Proteins of liver from Oat heterozygous control mice [1-321 of 3854]

This is whole liver from mice carrying one disrupted copy of Oat, the gene for ornithine aminotransferase. These mice served as controls in a study of Oat deficiency. Ornithine aminotransferase is a mitochondrial enzyme that interconverts ornithine with glutamate semialdehyde, linking the urea cycle to proline and glutamate metabolism. Losing both copies causes gyrate atrophy of the choroid and retina in humans.

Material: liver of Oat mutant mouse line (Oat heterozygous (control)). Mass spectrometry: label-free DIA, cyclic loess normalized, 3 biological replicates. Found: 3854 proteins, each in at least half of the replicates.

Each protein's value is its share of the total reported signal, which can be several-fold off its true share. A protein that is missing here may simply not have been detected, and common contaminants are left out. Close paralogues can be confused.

Carbamoyl-phosphate synthase [ammonia], mitochondrial (Cps1) [Q8C196]: 8.2%; ATP synthase F(1) complex catalytic subunit beta, mitochondrial (Atp5f1b) [P56480]: 1.6%; Albumin (Alb) [P07724]: 1.4%; Cytosolic 10-formyltetrahydrofolate dehydrogenase (Aldh1l1) [Q8R0Y6]: 1.4%; ATP synthase F(1) complex subunit alpha, mitochondrial (Atp5f1a) [Q03265]: 1.3%; Adenosylhomocysteinase (Ahcy) [P50247]: 1.3%; Glutamate dehydrogenase 1, mitochondrial (Glud1) [P26443]: 1.1%; Alcohol dehydrogenase 1 (Adh1) [P00329]: 1%; Aldehyde dehydrogenase, mitochondrial (Aldh2) [P47738]: 0.99%; 2-iminobutanoate/2-iminopropanoate deaminase (Rida) [P52760]: 0.99%.
Carbonic anhydrase 3 (Ca3) [P16015]: 0.95%; Glutathione S-transferase Mu 1 (Gstm1) [P10649]: 0.91%; Ornithine transcarbamylase, mitochondrial (Otc) [P11725]: 0.9%; Glycine N-methyltransferase (Gnmt) [Q9QXF8]: 0.88%; Fatty acid synthase (Fasn) [P19096]: 0.86%; Argininosuccinate synthase (Ass1) [P16460]: 0.84%; Fructose-bisphosphate aldolase B (Aldob) [Q91Y97]: 0.84%; 4-hydroxyphenylpyruvate dioxygenase (Hpd) [P49429]: 0.83%; Hydroxymethylglutaryl-CoA synthase, mitochondrial (Hmgcs2) [P54869]: 0.81%; Catalase (Cat) [P24270]: 0.8%.
3-ketoacyl-CoA thiolase, mitochondrial (Acaa2) [Q8BWT1]: 0.75%; Sarcosine dehydrogenase, mitochondrial (Sardh) [Q99LB7]: 0.74%; Hemoglobin subunit alpha (Hba) [P01942]: 0.71%; Peroxiredoxin-1 (Prdx1) [P35700]: 0.68%; Arginase-1 (Arg1) [Q61176]: 0.66%; Betaine--homocysteine S-methyltransferase 1 (Bhmt) [O35490]: 0.65%; Pyruvate carboxylase, mitochondrial (Pc) [Q05920]: 0.62%; Endoplasmic reticulum chaperone BiP (Hspa5) [P20029]: 0.59%; Electron transfer flavoprotein subunit beta (Etfb) [Q9DCW4]: 0.58%; Superoxide dismutase [Cu-Zn] (Sod1) [P08228]: 0.53%.
Peroxiredoxin-6 (Prdx6) [O08709]: 0.52%; S-adenosylmethionine synthase isoform type-1 (Mat1a) [Q91X83]: 0.51%; 60 kDa heat shock protein, mitochondrial (Hspd1) [P63038]: 0.51%; Methylmalonate-semialdehyde/malonate-semialdehyde dehydrogenase [acylating], mitochondrial (Aldh6a1) [Q9EQ20]: 0.48%; Aspartate aminotransferase, mitochondrial (Got2) [P05202]: 0.48%; Dimethylglycine dehydrogenase, mitochondrial (Dmgdh) [Q9DBT9]: 0.47%; Fumarylacetoacetase (Fah) [P35505]: 0.46%; Argininosuccinate lyase (Asl) [Q91YI0]: 0.46%; Endoplasmin (Hsp90b1) [P08113]: 0.45%; Fructose-1,6-bisphosphatase 1 (Fbp1) [Q9QXD6]: 0.43%.
Protein disulfide-isomerase (P4hb) [P09103]: 0.41%; L-lactate dehydrogenase A chain (Ldha) [P06151]: 0.41%; Regucalcin (Rgn) [Q64374]: 0.39%; Malate dehydrogenase, cytoplasmic (Mdh1) [P14152]: 0.39%; Fatty acid-binding protein, liver (Fabp1) [P12710]: 0.38%; Histone H4 (H4c1) [P62806]: 0.37%; Heat shock protein HSP 90-beta (Hsp90ab1) [P11499]: 0.37%; Cytochrome b5 (Cyb5a) [P56395]: 0.36%; Electron transfer flavoprotein subunit alpha, mitochondrial (Etfa) [Q99LC5]: 0.36%; Sterol carrier protein 2 (Scp2) [P32020]: 0.36%.
Aldehyde dehydrogenase 1A1 (Aldh1a1) [P24549]: 0.36%; C-1-tetrahydrofolate synthase, cytoplasmic (Mthfd1) [Q922D8]: 0.36%; Bifunctional epoxide hydrolase 2 (Ephx2) [P34914]: 0.35%; Peroxisomal acyl-coenzyme A oxidase 1 (Acox1) [Q9R0H0]: 0.35%; Glutathione peroxidase 1 (Gpx1) [P11352]: 0.35%; Heat shock cognate 71 kDa protein (Hspa8) [P63017]: 0.33%; Trifunctional enzyme subunit alpha, mitochondrial (Hadha) [Q8BMS1]: 0.33%; Actin, cytoplasmic 1 (Actb) [P60710]: 0.32%; Long-chain-fatty-acid--CoA ligase 1 (Acsl1) [P41216]: 0.32%; Microsomal glutathione S-transferase 1 (Mgst1) [Q91VS7]: 0.32%.
Urocanate hydratase (Uroc1) [Q8VC12]: 0.32%; 3-hydroxyanthranilate 3,4-dioxygenase (Haao) [Q78JT3]: 0.31%; Thiosulfate sulfurtransferase (Tst) [P52196]: 0.31%; Elongation factor 1-alpha 1 (Eef1a1) [P10126]: 0.31%; Peroxisomal bifunctional enzyme (Ehhadh) [Q9DBM2]: 0.3%; Trifunctional enzyme subunit beta, mitochondrial (Hadhb) [Q99JY0]: 0.3%; Aconitate hydratase, mitochondrial (Aco2) [Q99KI0]: 0.3%; Sorbitol dehydrogenase (Sord) [Q64442]: 0.3%; Malate dehydrogenase, mitochondrial (Mdh2) [P08249]: 0.27%; Triokinase/FMN cyclase (Tkfc) [Q8VC30]: 0.27%.
D-dopachrome decarboxylase (Ddt) [O35215]: 0.26%; Phosphoglucomutase-1 (Pgm1) [Q9D0F9]: 0.26%; Isocitrate dehydrogenase [NADP] cytoplasmic (Idh1) [O88844]: 0.26%; Protein disulfide-isomerase A3 (Pdia3) [P27773]: 0.26%; Pyruvate kinase PKLR (Pklr) [P53657]: 0.25%; Acetyl-CoA acetyltransferase, mitochondrial (Acat1) [Q8QZT1]: 0.25%; Stress-70 protein, mitochondrial (Hspa9) [P38647]: 0.25%; Carboxylesterase 1D (Ces1d) [Q8VCT4]: 0.25%; Small ribosomal subunit protein uS3 (Rps3) [P62908]: 0.24%; ADP/ATP translocase 2 (Slc25a5) [P51881]: 0.24%.
Transitional endoplasmic reticulum ATPase (Vcp) [Q01853]: 0.24%; Cytochrome c oxidase subunit 2 (Mtco2) [P00405]: 0.24%; Alpha-enolase (Eno1) [P17182]: 0.23%; Cytochrome P450 2D26 (Cyp2d26) [Q8CIM7]: 0.22%; 11-beta-hydroxysteroid dehydrogenase 1 (Hsd11b1) [P50172]: 0.22%; Phosphoglycerate kinase 1 (Pgk1) [P09411]: 0.22%; Peroxisomal multifunctional enzyme type 2 (Hsd17b4) [P51660]: 0.21%; Alpha-aminoadipic semialdehyde dehydrogenase (Aldh7a1) [Q9DBF1]: 0.21%; Carboxylesterase 3A (Ces3a) [Q63880]: 0.21%; Medium-chain specific acyl-CoA dehydrogenase, mitochondrial (Acadm) [P45952]: 0.2%.
NADH-cytochrome b5 reductase 3 (Cyb5r3) [Q9DCN2]: 0.2%; Peptidyl-prolyl cis-trans isomerase A (Ppia) [P17742]: 0.2%; Microsomal triglyceride transfer protein large subunit (Mttp) [O08601]: 0.2%; Calreticulin (Calr) [P14211]: 0.2%; Cytochrome P450 2E1 (Cyp2e1) [Q05421]: 0.2%; Homogentisate 1,2-dioxygenase (Hgd) [O09173]: 0.2%; Apolipoprotein A-I (Apoa1) [Q00623]: 0.19%; Amine oxidase [flavin-containing] B (Maob) [Q8BW75]: 0.19%; Heat shock protein 75 kDa, mitochondrial (Trap1) [Q9CQN1]: 0.19%; Uricase (Uox) [P25688]: 0.19%.
Retinol dehydrogenase 7 (Rdh7) [O88451]: 0.19%; Histidine ammonia-lyase (Hal) [P35492]: 0.19%; Long-chain fatty acid transport protein 2 (Slc27a2) [O35488]: 0.19%; 4-trimethylaminobutyraldehyde dehydrogenase (Aldh9a1) [Q9JLJ2]: 0.19%; Peroxiredoxin-5, mitochondrial (Prdx5) [P99029]: 0.19%; Aspartate aminotransferase, cytoplasmic (Got1) [P05201]: 0.18%; Glycogen phosphorylase, liver form (Pygl) [Q9ET01]: 0.18%; 2-aminomuconic semialdehyde dehydrogenase (Aldh8a1) [Q8BH00]: 0.18%; Cytosol aminopeptidase (Lap3) [Q9CPY7]: 0.18%; 10 kDa heat shock protein, mitochondrial (Hspe1) [Q64433]: 0.18%.
Phenylalanine-4-hydroxylase (Pah) [P16331]: 0.18%; D-beta-hydroxybutyrate dehydrogenase, mitochondrial (Bdh1) [Q80XN0]: 0.18%; Short-chain specific acyl-CoA dehydrogenase, mitochondrial (Acads) [Q07417]: 0.17%; Peroxiredoxin-4 (Prdx4) [O08807]: 0.17%; Ubiquitin-ribosomal protein eS31 fusion protein (Rps27a) [P62983]: 0.17%; ATP-citrate synthase (Acly) [Q91V92]: 0.17%; Inorganic pyrophosphatase (Ppa1) [Q9D819]: 0.17%; Serotransferrin (Tf) [Q921I1]: 0.17%; Electrogenic aspartate/glutamate antiporter SLC25A13, mitochondrial (Slc25a13) [Q9QXX4]: 0.17%; ATP synthase F(1) complex subunit gamma, mitochondrial (Atp5f1c) [Q91VR2]: 0.17%.
Exportin-2 (Cse1l) [Q9ERK4]: 0.17%; Clathrin heavy chain 1 (Cltc) [Q68FD5]: 0.17%; Long-chain specific acyl-CoA dehydrogenase, mitochondrial (Acadl) [P51174]: 0.16%; Protein disulfide-isomerase A6 (Pdia6) [Q922R8]: 0.16%; Prohibitin-2 (Phb2) [O35129]: 0.16%; Hemoglobin subunit beta-2 (Hbb-b2) [P02089]: 0.16%; Elongation factor 2 (Eef2) [P58252]: 0.16%; Aldehyde dehydrogenase X, mitochondrial (Aldh1b1) [Q9CZS1]: 0.16%; Acyl-coenzyme A synthetase ACSM1, mitochondrial (Acsm1) [Q91VA0]: 0.16%; Cytoplasmic aconitate hydratase (Aco1) [P28271]: 0.16%.
Myosin-9 (Myh9) [Q8VDD5]: 0.16%; Protein disulfide-isomerase A4 (Pdia4) [P08003]: 0.15%; Cytochrome b-c1 complex subunit 1, mitochondrial (Uqcrc1) [Q9CZ13]: 0.15%; Annexin A6 (Anxa6) [P14824]: 0.15%; Transketolase (Tkt) [P40142]: 0.15%; Very long-chain specific acyl-CoA dehydrogenase, mitochondrial (Acadvl) [P50544]: 0.15%; Thioredoxin (Txn) [P10639]: 0.15%; Formimidoyltransferase-cyclodeaminase (Ftcd) [Q91XD4]: 0.14%; Glutaryl-CoA dehydrogenase, mitochondrial (Gcdh) [Q60759]: 0.14%; Dolichyl-diphosphooligosaccharide--protein glycosyltransferase subunit 1 (Rpn1) [Q91YQ5]: 0.14%.
Cystathionine gamma-lyase (Cth) [Q8VCN5]: 0.14%; Annexin A5 (Anxa5) [P48036]: 0.14%; Glutathione S-transferase A3 (Gsta3) [P30115]: 0.14%; Fructose-bisphosphate aldolase (Aldoart1) [A6ZI46]: 0.14%; Serine hydrolase BPHL (Bphl) [Q8R164]: 0.14%; Cytochrome P450 2F2 (Cyp2f2) [P33267]: 0.14%; Adenosine kinase (Adk) [P55264]: 0.14%; Glutathione S-transferase P 1 (Gstp1) [P19157]: 0.14%; Alanine--glyoxylate aminotransferase (Agxt) [O35423]: 0.14%; Prohibitin 1 (Phb1) [P67778]: 0.14%.
Flavin-containing monooxygenase 5 (Fmo5) [P97872]: 0.13%; Maleylacetoacetate isomerase (Gstz1) [Q9WVL0]: 0.13%; Heat shock protein HSP 90-alpha (Hsp90aa1) [P07901]: 0.13%; Peptidyl-prolyl cis-trans isomerase B (Ppib) [P24369]: 0.13%; 4-aminobutyrate aminotransferase, mitochondrial (Abat) [P61922]: 0.13%; Succinate dehydrogenase [ubiquinone] flavoprotein subunit, mitochondrial (Sdha) [Q8K2B3]: 0.13%; Apoptosis-inducing factor 1, mitochondrial (Aifm1) [Q9Z0X1]: 0.13%; Glyceraldehyde-3-phosphate dehydrogenase (Gapdh) [P16858]: 0.13%; Putative protein-lysine deacylase ABHD14B (Abhd14b) [Q8VCR7]: 0.13%; Delta-1-pyrroline-5-carboxylate dehydrogenase, mitochondrial (Aldh4a1) [Q8CHT0]: 0.13%.
Glutamine synthetase (Glul) [P15105]: 0.13%; Large ribosomal subunit protein eL13 (Rpl13) [P47963]: 0.13%; Membrane-associated progesterone receptor component 1 (Pgrmc1) [O55022]: 0.13%; Pterin-4-alpha-carbinolamine dehydratase (Pcbd1) [P61458]: 0.12%; Ras GTPase-activating-like protein IQGAP2 (Iqgap2) [Q3UQ44]: 0.12%; Non-selective voltage-gated ion channel VDAC1 (Vdac1) [Q60932]: 0.12%; 2,4-dienoyl-CoA reductase [(3E)-enoyl-CoA-producing], mitochondrial (Decr1) [Q9CQ62]: 0.12%; Succinate--CoA ligase [GDP-forming] subunit beta, mitochondrial (Suclg2) [Q9Z2I8]: 0.12%; Cytochrome b-c1 complex subunit 2, mitochondrial (Uqcrc2) [Q9DB77]: 0.12%; Glutathione S-transferase theta-1 (Gstt1) [Q64471]: 0.12%.
Pyrethroid hydrolase Ces2a (Ces2a) [Q8QZR3]: 0.12%; Neutral alpha-glucosidase AB (Ganab) [Q8BHN3]: 0.12%; Complement C3 (C3) [P01027]: 0.12%; Medium-chain acyl-CoA ligase ACSF2, mitochondrial (Acsf2) [Q8VCW8]: 0.12%; Keratin, type II cytoskeletal 8 (Krt8) [P11679]: 0.12%; Bifunctional 3'-phosphoadenosine 5'-phosphosulfate synthase 2 (Papss2) [O88428]: 0.12%; Heterogeneous nuclear ribonucleoproteins A2/B1 (Hnrnpa2b1) [O88569]: 0.11%; NADP-dependent malic enzyme (Me1) [P06801]: 0.11%; Cytochrome P450 2D10 (Cyp2d10) [P24456]: 0.11%; UDP-glucuronosyltransferase 1A1 (Ugt1a1) [Q63886]: 0.11%.
Alanine aminotransferase 1 (Gpt) [Q8QZR5]: 0.11%; Lactoylglutathione lyase (Glo1) [Q9CPU0]: 0.11%; Flavin-containing monooxygenase 1 (Fmo1) [P50285]: 0.11%; Liver carboxylesterase 1 (Ces1) [Q8VCC2]: 0.11%; Kynurenine--oxoglutarate transaminase 3 (Kyat3) [Q71RI9]: 0.11%; Large ribosomal subunit protein uL4 (Rpl4) [Q9D8E6]: 0.11%; Calnexin (Canx) [P35564]: 0.1%; ATP synthase peripheral stalk subunit OSCP, mitochondrial (Atp5po) [Q9DB20]: 0.1%; Ribosome-binding protein 1 (Rrbp1) [Q99PL5]: 0.1%; Sulfotransferase 1A1 (Sult1a1) [P52840]: 0.1%.
ATP synthase F(0) complex subunit f, mitochondrial (Atp5mf) [P56135]: 0.1%; Arylacetamide deacetylase (Aadac) [Q99PG0]: 0.1%; Large ribosomal subunit protein eL6 (Rpl6) [P47911]: 0.1%; Staphylococcal nuclease domain-containing protein 1 (Snd1) [Q78PY7]: 0.1%; Dihydropteridine reductase (Qdpr) [Q8BVI4]: 0.1%; Purine nucleoside phosphorylase (Pnp) [P23492]: 0.1%; Small ribosomal subunit protein uS4 (Rps9) [Q6ZWN5]: 0.1%; Fumarate hydratase, mitochondrial (Fh) [P97807]: 0.1%; ATP synthase peripheral stalk subunit b, mitochondrial (Atp5pb) [Q9CQQ7]: 0.1%; Elongation factor Tu, mitochondrial (Tufm) [Q8BFR5]: 0.1%.
Omega-amidase NIT2 (Nit2) [Q9JHW2]: 0.1%; UTP--glucose-1-phosphate uridylyltransferase (Ugp2) [Q91ZJ5]: 0.1%; Apolipoprotein E (Apoe) [P08226]: 0.098%; SEC14-like protein 2 (Sec14l2) [Q99J08]: 0.098%; Isocitrate dehydrogenase [NADP], mitochondrial (Idh2) [P54071]: 0.098%; Hemoglobin subunit beta-1 (Hbb-b1) [P02088]: 0.097%; Citrate synthase, mitochondrial (Cs) [Q9CZU6]: 0.097%; Enoyl-CoA delta isomerase 1, mitochondrial (Eci1) [P42125]: 0.096%; Dihydropyrimidinase (Dpys) [Q9EQF5]: 0.096%; Triosephosphate isomerase (Tpi1) [P17751]: 0.095%.
Phosphoenolpyruvate carboxykinase, cytosolic [GTP] (Pck1) [Q9Z2V4]: 0.095%; Small ribosomal subunit protein RACK1 (Rack1) [P68040]: 0.095%; 3-ketoacyl-CoA thiolase A, peroxisomal (Acaa1a) [Q921H8]: 0.094%; Cytochrome c oxidase subunit 4 isoform 1, mitochondrial (Cox4i1) [P19783]: 0.094%; Phosphatidylethanolamine-binding protein 1 (Pebp1) [P70296]: 0.094%; Enoyl-CoA hydratase, mitochondrial (Echs1) [Q8BH95]: 0.093%; Actin, aortic smooth muscle (Acta2) [P62737]: 0.093%; Keratin, type I cytoskeletal 18 (Krt18) [P05784]: 0.093%; Serum paraoxonase/arylesterase 1 (Pon1) [P52430]: 0.093%; Estradiol 17 beta-dehydrogenase 5 (Akr1c6) [P70694]: 0.092%.
Long-chain fatty acid transport protein 5 (Slc27a5) [Q4LDG0]: 0.092%; Glycerol-3-phosphate dehydrogenase [NAD(+)], cytoplasmic (Gpd1) [P13707]: 0.091%; Alpha-aminoadipic semialdehyde synthase, mitochondrial (Aass) [Q99K67]: 0.091%; Cytochrome c oxidase subunit NDUFA4 (Ndufa4) [Q62425]: 0.091%; Solute carrier family 25 member 3 (Slc25a3) [Q8VEM8]: 0.091%; Alcohol dehydrogenase class-3 (Adh5) [P28474]: 0.091%; Glutathione S-transferase theta-3 (Gstt3) [Q99L20]: 0.091%; Small ribosomal subunit protein uS2 (Rpsa) [P14206]: 0.09%; Flavin-containing monooxygenase 3 (Fmo3) [P97501]: 0.09%; UDP-glucuronosyltransferase 2A3 (Ugt2a3) [Q8BWQ1]: 0.088%.
Small ribosomal subunit protein eS8 (Rps8) [P62242]: 0.088%; Mitochondrial amidoxime reducing component 2 (Mtarc2) [Q922Q1]: 0.087%; Aldo-keto reductase family 1 member A1 (Akr1a1) [Q9JII6]: 0.087%; Delta-aminolevulinic acid dehydratase (Alad) [P10518]: 0.087%; Cytochrome b-c1 complex subunit Rieske, mitochondrial (Uqcrfs1) [Q9CR68]: 0.087%; Vigilin (Hdlbp) [Q8VDJ3]: 0.086%; Sterol 26-hydroxylase, mitochondrial (Cyp27a1) [Q9DBG1]: 0.086%; Mitochondrial peptide methionine sulfoxide reductase (Msra) [Q9D6Y7]: 0.085%; Dolichyl-diphosphooligosaccharide--protein glycosyltransferase 48 kDa subunit (Ddost) [O54734]: 0.085%; Dolichyl-diphosphooligosaccharide--protein glycosyltransferase subunit 2 (Rpn2) [Q9DBG6]: 0.084%.
NADH-ubiquinone oxidoreductase 75 kDa subunit, mitochondrial (Ndufs1) [Q91VD9]: 0.084%; Elongation factor 1-gamma (Eef1g) [Q9D8N0]: 0.084%; Kinesin-like protein KIF21B (Kif21b) [Q9QXL1]: 0.083%; Electron transfer flavoprotein-ubiquinone oxidoreductase, mitochondrial (Etfdh) [Q921G7]: 0.083%; Small ribosomal subunit protein uS9 (Rps16) [P14131]: 0.083%; Succinate--CoA ligase [ADP-forming] subunit beta, mitochondrial (Sucla2) [Q9Z2I9]: 0.082%; L-lactate dehydrogenase B chain (Ldhb) [P16125]: 0.082%; Large ribosomal subunit protein eL8 (Rpl7a) [P12970]: 0.081%; Profilin-1 (Pfn1) [P62962]: 0.08%; T-complex protein 1 subunit theta (Cct8) [P42932]: 0.08%.
ATP-binding cassette sub-family D member 3 (Abcd3) [P55096]: 0.08%; Small ribosomal subunit protein uS13 (Rps18) [P62270]: 0.08%; Phosphoglycerate mutase 1 (Pgam1) [Q9DBJ1]: 0.079%; Sodium/potassium-transporting ATPase subunit alpha-1 (Atp1a1) [Q8VDN2]: 0.079%; Long-chain-fatty-acid--CoA ligase 5 (Acsl5) [Q8JZR0]: 0.078%; Kynurenine 3-monooxygenase (Kmo) [Q91WN4]: 0.078%; Large ribosomal subunit protein uL15 (Rpl27a) [P14115]: 0.077%; Small ribosomal subunit protein uS11 (Rps14) [P62264]: 0.077%; Carboxylesterase 1F (Ces1f) [Q91WU0]: 0.077%; S-formylglutathione hydrolase (Esd) [Q9R0P3]: 0.075%.
Pregnancy zone protein (Pzp) [Q61838]: 0.075%; Large ribosomal subunit protein eL18 (Rpl18) [P35980]: 0.075%; Propionyl-CoA carboxylase alpha chain, mitochondrial (Pcca) [Q91ZA3]: 0.074%; Dihydropyrimidine dehydrogenase [NADP(+)] (Dpyd) [Q8CHR6]: 0.074%; Small ribosomal subunit protein eS6 (Rps6) [P62754]: 0.073%; Ras-related protein Rab-15 (Rab15) [Q8K386]: 0.073%; Nucleolin (Ncl) [P09405]: 0.073%; Methylcrotonoyl-CoA carboxylase subunit alpha, mitochondrial (Mccc1) [Q99MR8]: 0.072%; 3-hydroxyacyl-CoA dehydrogenase type-2 (Hsd17b10) [O08756]: 0.072%; ATP synthase F(0) complex subunit g, mitochondrial (Atp5mg) [Q9CPQ8]: 0.072%.
Tetratricopeptide repeat protein 36 (Ttc36) [Q8VBW8]: 0.072%; Phenazine biosynthesis-like domain-containing protein 1 (Pbld1) [Q9DCG6]: 0.072%; Succinate--CoA ligase [ADP/GDP-forming] subunit alpha, mitochondrial (Suclg1) [Q9WUM5]: 0.072%; 4-hydroxy-2-oxoglutarate aldolase, mitochondrial (Hoga1) [Q9DCU9]: 0.071%; Carboxylesterase 3B (Ces3b) [Q8VCU1]: 0.07%; Ubiquitin-like modifier-activating enzyme 1 (Uba1) [Q02053]: 0.07%; Dihydrolipoyl dehydrogenase, mitochondrial (Dld) [O08749]: 0.07%; Pyrethroid hydrolase Ces2e (Ces2e) [Q8BK48]: 0.07%; Ketohexokinase (Khk) [P97328]: 0.07%; Isovaleryl-CoA dehydrogenase, mitochondrial (Ivd) [Q9JHI5]: 0.07%.
Propionyl-CoA carboxylase beta chain, mitochondrial (Pccb) [Q99MN9]: 0.069%; Rab GDP dissociation inhibitor beta (Gdi2) [Q61598]: 0.069%; 3-mercaptopyruvate sulfurtransferase (Mpst) [Q99J99]: 0.069%; Large ribosomal subunit protein eL27 (Rpl27) [P61358]: 0.068%; Carbonyl reductase [NADPH] 1 (Cbr1) [P48758]: 0.068%; Indolethylamine N-methyltransferase (Inmt) [P40936]: 0.068%; Ornithine aminotransferase, mitochondrial (Oat) [P29758]: 0.067%; Spectrin alpha chain, non-erythrocytic 1 (Sptan1) [P16546]: 0.067%; Cytochrome c oxidase subunit 5A, mitochondrial (Cox5a) [P12787]: 0.067%; Superoxide dismutase [Mn], mitochondrial (Sod2) [P09671]: 0.067%.
Receptor expression-enhancing protein 6 (Reep6) [Q9JM62]: 0.067%; Heterogeneous nuclear ribonucleoprotein K (Hnrnpk) [P61979]: 0.066%; Transmembrane protein 205 (Tmem205) [Q91XE8]: 0.066%; Glycine N-acyltransferase (Glyat) [Q91XE0]: 0.066%; Serine hydroxymethyltransferase, mitochondrial (Shmt2) [Q9CZN7]: 0.065%; Glutathione S-transferase kappa 1 (Gstk1) [Q9DCM2]: 0.065%; UDP-glucuronosyltransferase (Ugt2b36) [Q3UEP4]: 0.065%; Proteasome activator complex subunit 1 (Psme1) [P97371]: 0.065%; Trans-1,2-dihydrobenzene-1,2-diol dehydrogenase (Dhdh) [Q9DBB8]: 0.064%; Glyoxylate reductase/hydroxypyruvate reductase (Grhpr) [Q91Z53]: 0.063%.
GTP:AMP phosphotransferase AK3, mitochondrial (Ak3) [Q9WTP7]: 0.063%; Peroxiredoxin-2 (Prdx2) [Q61171]: 0.063%; Large ribosomal subunit protein eL15 (Rpl15) [Q9CZM2]: 0.063%; Methanethiol oxidase (Selenbp1) [P17563]: 0.063%; Acetyl-coenzyme A synthetase, cytoplasmic (Acss2) [Q9QXG4]: 0.063%; Galactose mutarotase (Galm) [Q8K157]: 0.063%; Cytochrome c, somatic (Cycs) [P62897]: 0.063%; Serine protease inhibitor A3K (Serpina3k) [P07759]: 0.062%; Protein NDRG2 (Ndrg2) [Q9QYG0]: 0.062%; SEC14-like protein 4 (Sec14l4) [Q8R0F9]: 0.062%.
Carnitine O-palmitoyltransferase 2, mitochondrial (Cpt2) [P52825]: 0.062%; Cytochrome P450 1A2 (Cyp1a2) [P00186]: 0.062%; Probable imidazolonepropionase (Amdhd1) [Q9DBA8]: 0.062%; Cytochrome P450 2C54 (Cyp2c54) [Q6XVG2]: 0.062%; 5-hydroxyisourate hydrolase (Urah) [Q9CRB3]: 0.061%; Large ribosomal subunit protein uL30 (Rpl7) [P14148]: 0.061%; L-gulonolactone oxidase (Gulo) [P58710]: 0.061%; UDP-glucuronosyltransferase (Ugt2b34) [Q8K154]: 0.061%; NADPH--cytochrome P450 reductase (Por) [P37040]: 0.061%; Non-selective voltage-gated ion channel VDAC3 (Vdac3) [Q60931]: 0.06%.
Cytochrome c1, heme protein, mitochondrial (Cyc1) [Q9D0M3]: 0.059%.

Carbamoyl-phosphate synthase 1 leads by a wide margin, and the other urea cycle enzymes (Otc, Ass1, Asl, Arg1) also rank near the top, as expected for hepatocytes. Methionine and one-carbon enzymes such as Ahcy, Gnmt, Bhmt and Mat1a are also prominent. Hemoglobin alpha reflects blood retained in the tissue.